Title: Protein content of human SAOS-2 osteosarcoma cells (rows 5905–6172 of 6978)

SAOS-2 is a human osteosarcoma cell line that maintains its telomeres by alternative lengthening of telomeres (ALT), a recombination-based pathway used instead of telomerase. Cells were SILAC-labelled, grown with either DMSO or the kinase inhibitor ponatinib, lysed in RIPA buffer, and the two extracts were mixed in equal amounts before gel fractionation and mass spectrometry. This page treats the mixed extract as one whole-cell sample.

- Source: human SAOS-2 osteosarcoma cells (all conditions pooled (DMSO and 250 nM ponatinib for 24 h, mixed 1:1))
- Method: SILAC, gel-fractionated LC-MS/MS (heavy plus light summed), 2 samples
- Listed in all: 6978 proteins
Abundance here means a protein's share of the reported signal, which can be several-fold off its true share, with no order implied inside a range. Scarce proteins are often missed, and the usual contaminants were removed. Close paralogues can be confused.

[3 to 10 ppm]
symbol,accession,protein
CAMKK2,Q96RR4,Calcium/calmodulin-dependent protein kinase kinase 2
CAPN5,O15484,Calpain-5
CENPV,Q7Z7K6,Centromere protein V
CNEP1R1,Q8N9A8,Nuclear envelope phosphatase-regulatory subunit 1
CWF19L2,Q2TBE0,CWF19-like protein 2
ETV6,P41212,Transcription factor ETV6
GID4,Q8IVV7,Glucose-induced degradation protein 4 homolog
HDGFL3,Q9Y3E1,Hepatoma-derived growth factor-related protein 3
INO80,Q9ULG1,Chromatin-remodeling ATPase INO80
JAG2,Q9Y219,Protein jagged-2
KLHDC2,Q9Y2U9,Kelch domain-containing protein 2
MARK4,Q96L34,MAP/microtubule affinity-regulating kinase 4
MMAA,Q8IVH4,"Methylmalonic aciduria type A protein, mitochondrial"
POGK,Q9P215,Pogo transposable element with KRAB domain
POLR3GL,Q9BT43,DNA-directed RNA polymerase III subunit RPC7-like
PXMP4,Q9Y6I8,Peroxisomal membrane protein 4
SLMAP,Q14BN4,Sarcolemmal membrane-associated protein
SMCR8,Q8TEV9,Guanine nucleotide exchange protein SMCR8
SP1,P08047,Transcription factor Sp1
TMEM35B,Q8NCS4,Transmembrane protein 35B
TVP23C/TVP23B,Q96ET8,Golgi apparatus membrane protein TVP23 homolog C
YY2,O15391,Transcription factor YY2
ZFAND1,Q8TCF1,AN1-type zinc finger protein 1

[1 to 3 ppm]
gene,accession,description
ACOT11,Q8WXI4,Acyl-coenzyme A thioesterase 11
AGPAT5,Q9NUQ2,1-acyl-sn-glycerol-3-phosphate acyltransferase epsilon
ALG14,Q96F25,UDP-N-acetylglucosamine transferase subunit ALG14
ALKBH7,Q9BT30,"Alpha-ketoglutarate-dependent dioxygenase alkB homolog 7, mitochondrial"
ANAPC10,Q9UM13,Anaphase-promoting complex subunit 10
ANKH,Q9HCJ1,Mineralization regulator ANKH
ANKRD39,Q53RE8,Ankyrin repeat domain-containing protein 39
AP5B1,Q2VPB7,AP-5 complex subunit beta-1
ARHGAP21,Q5T5U3,Rho GTPase-activating protein 21
ARHGAP23,Q9P227,Rho GTPase-activating protein 23
ARHGAP42,A6NI28,Rho GTPase-activating protein 42
ARL10,Q8N8L6,ADP-ribosylation factor-like protein 10
ARMC5,Q96C12,Armadillo repeat-containing protein 5
ARMC7,Q9H6L4,Armadillo repeat-containing protein 7
ARMCX4,Q5H9R4,Armadillo repeat-containing X-linked protein 4
ARSL,P51690,Arylsulfatase L
ASB6,Q9NWX5,Ankyrin repeat and SOCS box protein 6
ATRN,O75882,Attractin
BCL9,O00512,B-cell CLL/lymphoma 9 protein
BCL9L,Q86UU0,B-cell CLL/lymphoma 9-like protein
BIN3,Q9NQY0,Bridging integrator 3
BMS1,Q14692,Ribosome biogenesis protein BMS1 homolog
BOLA1,Q9Y3E2,BolA-like protein 1
C1orf43,Q9BWL3,Protein C1orf43
CACTIN,Q8WUQ7,Splicing factor Cactin
CARD19,Q96LW7,Caspase recruitment domain-containing protein 19
CCDC90B,Q9GZT6,"Coiled-coil domain-containing protein 90B, mitochondrial"
CCN4,O95388,CCN family member 4
CCND3,P30281,G1/S-specific cyclin-D3
CDK18,Q07002,Cyclin-dependent kinase 18
CDR2,Q01850,Cerebellar degeneration-related protein 2
CEP112,Q8N8E3,Centrosomal protein of 112 kDa
CEP170B,Q9Y4F5,Centrosomal protein of 170 kDa protein B
CHAF1A,Q13111,Chromatin assembly factor 1 subunit A
CHKB,Q9Y259,Choline/ethanolamine kinase
CHMP2B,Q9UQN3,Charged multivesicular body protein 2b
CIBAR1,A1XBS5,CBY1-interacting BAR domain-containing protein 1
CLK3,P49761,Dual specificity protein kinase CLK3
CLOCK,O15516,Circadian locomoter output cycles protein kaput
CLYBL,Q8N0X4,"Citramalyl-CoA lyase, mitochondrial"
CNOT6L,Q96LI5,CCR4-NOT transcription complex subunit 6-like
COPRS,Q9NQ92,Coordinator of PRMT5 and differentiation stimulator
COQ8A,Q8NI60,"Atypical kinase COQ8A, mitochondrial"
COX16,Q9P0S2,"Cytochrome c oxidase assembly protein COX16 homolog, mitochondrial"
CTDSPL2,Q05D32,CTD small phosphatase-like protein 2
CTSC,P53634,Dipeptidyl peptidase 1
CUEDC2,Q9H467,CUE domain-containing protein 2
DCAF10,Q5QP82,DDB1- and CUL4-associated factor 10
DCUN1D4,Q92564,DCN1-like protein 4
DENND3,A2RUS2,DENN domain-containing protein 3
DHDDS,Q86SQ9,Dehydrodolichyl diphosphate synthase complex subunit DHDDS
DHODH,Q02127,"Dihydroorotate dehydrogenase (quinone), mitochondrial"
DHRS13,Q6UX07,Dehydrogenase/reductase SDR family member 13
DISP2,A7MBM2,Protein dispatched homolog 2
DMAC1,Q96GE9,Distal membrane-arm assembly complex protein 1
DMAC2L,Q99766,"ATP synthase subunit s, mitochondrial"
DOCK4,Q8N1I0,Dedicator of cytokinesis protein 4
DPY19L4,Q7Z388,Probable C-mannosyltransferase DPY19L4
DRAM2,Q6UX65,DNA damage-regulated autophagy modulator protein 2
ECE2,O60344,Endothelin-converting enzyme 2
ELF2,Q15723,ETS-related transcription factor Elf-2
EMSY,Q7Z589,BRCA2-interacting transcriptional repressor EMSY
EPB41L2,O43491,Band 4.1-like protein 2
EPHA5,P54756,Ephrin type-A receptor 5
EPN2,O95208,Epsin-2
ESF1,Q9H501,ESF1 homolog
ESPL1,Q14674,Separin
EXT1,Q16394,Exostosin-1
FAM117B,Q6P1L5,Protein FAM117B
FAM200C,Q8IZ13,Protein FAM200C
FAM241B,Q96D05,Protein FAM241B
FAM32A,Q9Y421,Protein FAM32A
FAM3A,P98173,Protein FAM3A
FBXW9,Q5XUX1,F-box/WD repeat-containing protein 9
FITM2,Q8N6M3,Acyl-coenzyme A diphosphatase FITM2
FRRS1,Q6ZNA5,Ferric-chelate reductase 1
FTSJ1,Q9UET6,tRNA (cytidine(32)/guanosine(34)-2'-O)-methyltransferase
FYTTD1,Q96QD9,UAP56-interacting factor
FZR1,Q9UM11,Fizzy-related protein homolog
GALK2,Q01415,N-acetylgalactosamine kinase
GALNT16,Q8N428,Polypeptide N-acetylgalactosaminyltransferase 16
GANC,Q8TET4,Neutral alpha-glucosidase C
GATAD1,Q8WUU5,GATA zinc finger domain-containing protein 1
GDPD1,Q8N9F7,Lysophospholipase D GDPD1
GFOD1,Q9NXC2,Glucose-fructose oxidoreductase domain-containing protein 1
HCFC1,A6NEM2,Host cell factor 1
HDAC5,Q9UQL6,Histone deacetylase 5
HLA-A,P04439,"HLA class I histocompatibility antigen, A alpha chain"
HNRNPC,P07910,Heterogeneous nuclear ribonucleoproteins C1/C2
IFRD1,O00458,Interferon-related developmental regulator 1
IL6ST,P40189,Interleukin-6 receptor subunit beta
ILF3,Q12906,Interleukin enhancer-binding factor 3
INPP5F,Q9Y2H2,Phosphatidylinositide phosphatase SAC2
IRF9,Q00978,Interferon regulatory factor 9
JMY,Q8N9B5,Junction-mediating and -regulatory protein
KDM2A,Q9Y2K7,Lysine-specific demethylase 2A
KDM5B,Q9UGL1,Lysine-specific demethylase 5B
KHNYN,O15037,Protein KHNYN
KIF3C,O14782,Kinesin-like protein KIF3C
KNL1,Q8NG31,Outer kinetochore KNL1 complex subunit KNL1
LATS1,O95835,Serine/threonine-protein kinase LATS1
LCP1,P13796,Plastin-2
LHPP,Q9H008,Phospholysine phosphohistidine inorganic pyrophosphate phosphatase
LRMDA,Q9H2I8,Leucine-rich melanocyte differentiation-associated protein
LRP8,Q14114,Low-density lipoprotein receptor-related protein 8
LRRC20,Q8TCA0,Leucine-rich repeat-containing protein 20
LSM11,P83369,U7 snRNA-associated Sm-like protein LSm11
MADD,Q8WXG6,MAP kinase-activating death domain protein
MAP7D3,Q8IWC1,MAP7 domain-containing protein 3
MAPDA,Q6DHV7,N6-Methyl-AMP deaminase
MAPKBP1,O60336,Mitogen-activated protein kinase-binding protein 1
MCRS1,Q96EZ8,Microspherule protein 1
MEAF6,Q9HAF1,Chromatin modification-related protein MEAF6
MED6,O75586,Mediator of RNA polymerase II transcription subunit 6
MEIS2,O14770,Homeobox protein Meis2
METTL5,Q9NRN9,rRNA N(6)-adenosine-methyltransferase METTL5
MFSD8,Q8NHS3,Major facilitator superfamily domain-containing protein 8
MIEF1,Q9NQG6,Mitochondrial dynamics protein MIEF1
MINDY1,Q8N5J2,Ubiquitin carboxyl-terminal hydrolase MINDY-1
MITD1,Q8WV92,MIT domain-containing protein 1
MKNK1,Q9BUB5,MAP kinase-interacting serine/threonine-protein kinase 1
MON1B,Q7L1V2,Vacuolar fusion protein MON1 homolog B
MRM3,Q9HC36,"rRNA methyltransferase 3, mitochondrial"
MRPS18C,Q9Y3D5,Small ribosomal subunit protein bS18m
MRPS33,Q9Y291,Small ribosomal subunit protein mS33
MTFR1L,Q9H019,Mitochondrial fission regulator 1-like
NAA38,Q9BRA0,"N-alpha-acetyltransferase 38, NatC auxiliary subunit"
NAP1L5,Q96NT1,Nucleosome assembly protein 1-like 5
NCALD,P61601,Neurocalcin-delta
NCOA6,Q14686,Nuclear receptor coactivator 6
NGEF,Q8N5V2,Ephexin-1
NKTR,P30414,NK-tumor recognition protein
NME3,Q13232,Nucleoside diphosphate kinase 3
NMI,Q13287,N-myc-interactor
NRIP3,Q9NQ35,Nuclear receptor-interacting protein 3
NSA2,O95478,Ribosome biogenesis protein NSA2 homolog
NSUN4,Q96CB9,5-cytosine rRNA methyltransferase NSUN4
NSUN6,Q8TEA1,tRNA (cytosine(72)-C(5))-methyltransferase NSUN6
OBI1,Q5W0B1,ORC ubiquitin ligase 1
OTUD5,Q96G74,OTU domain-containing protein 5
PASK,Q96RG2,PAS domain-containing serine/threonine-protein kinase
PCGF6,Q9BYE7,Polycomb group RING finger protein 6
PDGFC,Q9NRA1,Platelet-derived growth factor C
PDK2,Q15119,"[Pyruvate dehydrogenase (acetyl-transferring)] kinase isozyme 2, mitochondrial"
PDSS2,Q86YH6,All trans-polyprenyl-diphosphate synthase PDSS2
PEX10,O60683,Peroxisome biogenesis factor 10
PIGO,Q8TEQ8,"GPI ethanolamine phosphate transferase 3, catalytic subunit"
PIGQ,Q9BRB3,Phosphatidylinositol N-acetylglucosaminyltransferase subunit Q
PIMREG,Q9BSJ6,Protein PIMREG
PIP5K1A,Q99755,Phosphatidylinositol 4-phosphate 5-kinase type-1 alpha
PITPNM2,Q9BZ72,Membrane-associated phosphatidylinositol transfer protein 2
PKP4,Q99569,Plakophilin-4
PML,P29590,Protein PML
POP5,Q969H6,Ribonuclease P/MRP protein subunit POP5
PPAN,Q9NQ55,Suppressor of SWI4 1 homolog
PPP1R37,O75864,Protein phosphatase 1 regulatory subunit 37
PPP2R2D,Q66LE6,Serine/threonine-protein phosphatase 2A 55 kDa regulatory subunit B delta isoform
PPP2R3A,Q06190,Serine/threonine-protein phosphatase 2A regulatory subunit B'' subunit alpha
PPP2R3C,Q969Q6,Serine/threonine-protein phosphatase 2A regulatory subunit B'' subunit gamma
PPP3CB,P16298,Serine/threonine-protein phosphatase 2B catalytic subunit beta isoform
PRDM15,P57071,PR domain zinc finger protein 15
PRKD1,Q15139,Serine/threonine-protein kinase D1
PRPF40A,O75400,Pre-mRNA-processing factor 40 homolog A
PSD3,Q9NYI0,PH and SEC7 domain-containing protein 3
PSEN1,P49768,Presenilin-1
PSMC3IP,Q9P2W1,Homologous-pairing protein 2 homolog
QSER1,Q2KHR3,Glutamine and serine-rich protein 1
RAB30,Q15771,Ras-related protein Rab-30
RBM4,Q9BWF3,RNA-binding protein 4
RERE,Q9P2R6,Arginine-glutamic acid dipeptide repeats protein
RFXAP,O00287,Regulatory factor X-associated protein
RLF,Q13129,Zinc finger protein Rlf
RNF115,Q9Y4L5,E3 ubiquitin-protein ligase RNF115
ROR1,Q01973,Inactive tyrosine-protein kinase transmembrane receptor ROR1
RRN3,Q9NYV6,RNA polymerase I-specific transcription initiation factor RRN3
SAP30,O75446,Histone deacetylase complex subunit SAP30
SDC3,O75056,Syndecan-3
SERF2,P84101,Small EDRK-rich factor 2
SERPINE2,P07093,Glia-derived nexin
SLC2A8,Q9NY64,"Solute carrier family 2, facilitated glucose transporter member 8"
SLC37A4,O43826,Glucose-6-phosphate exchanger SLC37A4
SLC38A7,Q9NVC3,Sodium-coupled neutral amino acid transporter 7
SLC38A9,Q8NBW4,Neutral amino acid transporter 9
SMIM7,Q9BQ49,Small integral membrane protein 7
SNX29,Q8TEQ0,Sorting nexin-29
SOS2,Q07890,Son of sevenless homolog 2
SPTBN4,Q9H254,"Spectrin beta chain, non-erythrocytic 4"
STARD10,Q9Y365,START domain-containing protein 10
STARD3,Q14849,StAR-related lipid transfer protein 3
STAT3,P40763,Signal transducer and activator of transcription 3
STIL,Q15468,SCL-interrupting locus protein
STK32C,Q86UX6,Serine/threonine-protein kinase 32C
SURF2,Q15527,Surfeit locus protein 2
SYNRG,Q9UMZ2,Synergin gamma
SYS1,Q8N2H4,Protein SYS1 homolog
TAF7,Q15545,Transcription initiation factor TFIID subunit 7
TAF9,Q16594,Transcription initiation factor TFIID subunit 9
TANGO6,Q9C0B7,Transport and Golgi organization protein 6 homolog
TARS3,A2RTX5,"Threonine--tRNA ligase 2, cytoplasmic"
TAX1BP1,Q86VP1,Tax1-binding protein 1
TCTN3,Q6NUS6,Tectonic-3
TDRKH,Q9Y2W6,Tudor and KH domain-containing protein
TH,P07101,Tyrosine 3-monooxygenase
TLE3,Q04726,Transducin-like enhancer protein 3
TLK1,Q9UKI8,Serine/threonine-protein kinase tousled-like 1
TMCC1,O94876,Transmembrane and coiled-coil domains protein 1
TMEM47,Q9BQJ4,Transmembrane protein 47
TNFRSF10B,O14763,Tumor necrosis factor receptor superfamily member 10B
TNRC6B,Q9UPQ9,Trinucleotide repeat-containing gene 6B protein
TRIM5,Q9C035,Tripartite motif-containing protein 5
TRIP10,Q15642,Cdc42-interacting protein 4
TRPM4,Q8TD43,Transient receptor potential cation channel subfamily M member 4
TRPM7,Q96QT4,Transient receptor potential cation channel subfamily M member 7
TSPAN9,O75954,Tetraspanin-9
TSPYL2,Q9H2G4,Testis-specific Y-encoded-like protein 2
TSTD2,Q5T7W7,Thiosulfate sulfurtransferase/rhodanese-like domain-containing protein 2
TTC13,Q8NBP0,Tetratricopeptide repeat protein 13
TTC14,Q96N46,Tetratricopeptide repeat protein 14
TTC21B,Q7Z4L5,Tetratricopeptide repeat protein 21B
TTI2,Q6NXR4,TELO2-interacting protein 2
TULP3,O75386,Tubby-related protein 3
UBL3,O95164,Ubiquitin-like protein 3
UBR5,O95071,E3 ubiquitin-protein ligase UBR5
UNC93B1,Q9H1C4,Protein unc-93 homolog B1
USP30,Q70CQ3,Ubiquitin carboxyl-terminal hydrolase 30
VMA22,Q96NT0,Vacuolar ATPase assembly protein VMA22
VPS37C,A5D8V6,Vacuolar protein sorting-associated protein 37C
VPS54,Q9P1Q0,Vacuolar protein sorting-associated protein 54
WDR55,Q9H6Y2,WD repeat-containing protein 55
WIPI1,Q5MNZ9,WD repeat domain phosphoinositide-interacting protein 1
WWOX,Q9NZC7,WW domain-containing oxidoreductase
WWP1,Q9H0M0,NEDD4-like E3 ubiquitin-protein ligase WWP1
XYLT2,Q9H1B5,Xylosyltransferase 2
YJU2,Q9BW85,Splicing factor YJU2
ZCCHC3,Q9NUD5,Zinc finger CCHC domain-containing protein 3
ZDHHC17,Q8IUH5,Palmitoyltransferase ZDHHC17
ZFHX4,Q86UP3,Zinc finger homeobox protein 4
ZFP36L2,P47974,mRNA decay activator protein ZFP36L2
ZFYVE9,O95405,Zinc finger FYVE domain-containing protein 9
ZHX2,Q9Y6X8,Zinc fingers and homeoboxes protein 2
ZNF146,Q15072,Zinc finger protein OZF
ZNF330,Q9Y3S2,Zinc finger protein 330
ZNF592,Q92610,Zinc finger protein 592
ZNHIT2,Q9UHR6,Zinc finger HIT domain-containing protein 2
ZNRF2,Q8NHG8,E3 ubiquitin-protein ligase ZNRF2